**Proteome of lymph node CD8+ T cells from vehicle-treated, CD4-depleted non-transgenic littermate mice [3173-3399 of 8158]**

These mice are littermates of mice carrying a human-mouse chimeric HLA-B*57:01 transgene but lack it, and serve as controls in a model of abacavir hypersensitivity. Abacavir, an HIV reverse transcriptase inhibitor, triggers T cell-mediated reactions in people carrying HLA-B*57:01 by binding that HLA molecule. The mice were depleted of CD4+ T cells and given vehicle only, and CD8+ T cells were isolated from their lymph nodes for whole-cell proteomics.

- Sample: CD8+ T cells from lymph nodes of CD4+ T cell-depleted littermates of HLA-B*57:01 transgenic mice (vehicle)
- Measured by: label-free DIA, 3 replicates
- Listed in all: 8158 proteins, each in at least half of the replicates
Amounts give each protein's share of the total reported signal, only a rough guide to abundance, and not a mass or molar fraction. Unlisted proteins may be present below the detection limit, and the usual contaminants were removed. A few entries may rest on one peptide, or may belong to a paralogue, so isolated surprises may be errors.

| gene | amount (ppm) |
| --- | --- |
| Ubl4a | 16 |
| Abtb3 | 16 |
| Birc2 | 16 |
| Rmdn1 | 16 |
| Pigk | 16 |
| Dnaaf5 | 16 |
| Mrpl10 | 16 |
| Pwp1 | 16 |
| Jpt1 | 16 |
| Hat1 | 16 |
| Fnbp4 | 16 |
| Nt5dc3 | 16 |
| Clasp1 | 16 |
| Cdk13 | 16 |
| Fam32a | 16 |
| Faf1 | 16 |
| Cox15 | 16 |
| Elk4 | 16 |
| Nemp2 | 16 |
| Chd1l | 16 |
| Bicra | 16 |
| Taf12 | 16 |
| Bod1l | 16 |
| Nr2c2 | 16 |
| Mrpl11 | 16 |
| Prmt9 | 16 |
| Agpat4 | 16 |
| Ubr2 | 16 |
| Rab32 | 16 |
| Ighmbp2 | 16 |
| Hmg20a | 16 |
| Hmbs | 16 |
| Scml4 | 16 |
| Pigt | 16 |
| Fau | 16 |
| Senp1 | 16 |
| Phrf1 | 16 |
| Nosip | 16 |
| Ncln | 16 |
| Msantd2 | 16 |
| Rcor1 | 16 |
| Washc5 | 16 |
| Pdpk1 | 16 |
| Itga6 | 16 |
| Map4k2 | 16 |
| Wdr18 | 16 |
| Gabpb1 | 16 |
| Men1 | 16 |
| Hras | 16 |
| Bnip1 | 16 |
| Eci2 | 16 |
| Ints14 | 16 |
| Armc1 | 16 |
| Hbb-b1 | 16 |
| Ndufaf4 | 16 |
| Cdv3 | 16 |
| Pon3 | 16 |
| Mier1 | 16 |
| Mdc1 | 16 |
| Elmo2 | 16 |
| Snapc3 | 16 |
| Atg16l1 | 16 |
| Rbm45 | 16 |
| Faah | 16 |
| Hltf | 16 |
| Cebpz | 16 |
| Txndc17 | 16 |
| Als2cl | 16 |
| Mrpl3 | 16 |
| Cox20 | 16 |
| Alyref2 | 16 |
| Wdr81 | 16 |
| Mocs2 | 16 |
| Morf4l1 | 16 |
| Sqstm1 | 16 |
| Tent4b | 16 |
| Tcp11l2 | 16 |
| Ndufaf2 | 16 |
| Lsm7 | 16 |
| Get4 | 16 |
| Metap2 | 16 |
| Klc1 | 16 |
| Tex264 | 16 |
| Pus3 | 16 |
| Pigs | 16 |
| Tbc1d15 | 16 |
| Sdhaf4 | 16 |
| Sos1 | 16 |
| Ube2r2 | 16 |
| Mitd1 | 16 |
| Mia3 | 16 |
| Top2a | 15 |
| Smg7 | 15 |
| Mrps25 | 15 |
| Dnajc11 | 15 |
| Git1 | 15 |
| Trmt1 | 15 |
| Rasa2 | 15 |
| Dmd | 15 |
| Bud13 | 15 |
| Maea | 15 |
| Rras | 15 |
| Mmab | 15 |
| Trappc10 | 15 |
| Ccdc86 | 15 |
| Nsun5 | 15 |
| Tex30 | 15 |
| Ifrd1 | 15 |
| Nol7 | 15 |
| Efl1 | 15 |
| Ergic3 | 15 |
| Taco1 | 15 |
| Ndufa3 | 15 |
| Tapt1 | 15 |
| Mrtfb | 15 |
| Patj | 15 |
| Ppm1a | 15 |
| Zfpm1 | 15 |
| Crtc2 | 15 |
| Mrpl15 | 15 |
| Grk6 | 15 |
| Ascc1 | 15 |
| Rcbtb1 | 15 |
| Ints9 | 15 |
| Cbr2 | 15 |
| Mrrf | 15 |
| Malt1 | 15 |
| Sec24a | 15 |
| Fxr2 | 15 |
| Sephs2 | 15 |
| Pank4 | 15 |
| Snrnp27 | 15 |
| Rpusd4 | 15 |
| Rce1 | 15 |
| Tsr2 | 15 |
| Zdhhc20 | 15 |
| Rbck1 | 15 |
| Nap1l1 | 15 |
| Flot1 | 15 |
| Prl7c1 | 15 |
| Irf1 | 15 |
| Vrk2 | 15 |
| Bcl2l11 | 15 |
| Rab6b | 15 |
| Gid8 | 15 |
| Tuba1a/Tuba1c | 15 |
| Washc4 | 15 |
| Lime1 | 15 |
| Ankle2 | 15 |
| Rnaset2a/Rnaset2b | 15 |
| Arl8a | 15 |
| Kif21b | 15 |
| Rnf31 | 15 |
| Cnot9 | 15 |
| Ubr7 | 15 |
| Mccc2 | 15 |
| Eif2ak3 | 15 |
| Ptcd2 | 15 |
| Yipf5 | 15 |
| Rbm42 | 15 |
| Sdf2 | 15 |
| Lamtor3 | 15 |
| Vwa8 | 15 |
| Rtp4 | 15 |
| Mtrf1l | 15 |
| Scaf4 | 15 |
| Phf1 | 15 |
| Bola1 | 15 |
| Polr3f | 15 |
| C2cd5 | 15 |
| Abhd12 | 15 |
| Them4 | 15 |
| Rbl2 | 15 |
| Trio | 15 |
| Mrps14 | 15 |
| Slfn5 | 15 |
| Rnf214 | 15 |
| Mapk9 | 15 |
| Tbcd | 15 |
| Irf2 | 15 |
| Anapc4 | 15 |
| Clpb | 15 |
| Cytip | 15 |
| Gpn1 | 15 |
| Slc16a1 | 15 |
| Hykk | 15 |
| Tut7 | 15 |
| Sfswap | 15 |
| Fdps | 15 |
| Mcur1 | 15 |
| Gtf2h4 | 15 |
| Gdpgp1 | 15 |
| Alkbh3 | 15 |
| Il2rg | 15 |
| Prorsd1 | 15 |
| Nsmce3 | 15 |
| Rsrc2 | 15 |
| Ppp4r3b | 15 |
| Pxk | 15 |
| Nvl | 15 |
| Ehmt2 | 15 |
| Pold2 | 15 |
| Pcnt | 15 |
| Smim19 | 15 |
| Ube2e3/Ube2e2 | 15 |
| Yeats2 | 15 |
| Rock2 | 15 |
| Llph | 15 |
| LRWD1 | 15 |
| Arhgef3 | 15 |
| Spata13 | 15 |
| Ube2c | 15 |
| Gbf1 | 15 |
| Armc8 | 15 |
| Coa6 | 14 |
| Vps26a | 14 |
| Ube2j1 | 14 |
| Kyat1 | 14 |
| Gbp5 | 14 |
| Cul1 | 14 |
| Chd1 | 14 |
| Dpp7 | 14 |
| Ifit3 | 14 |
| Slk | 14 |
| Atf7ip | 14 |
| Bri3bp | 14 |
| Wdr74 | 14 |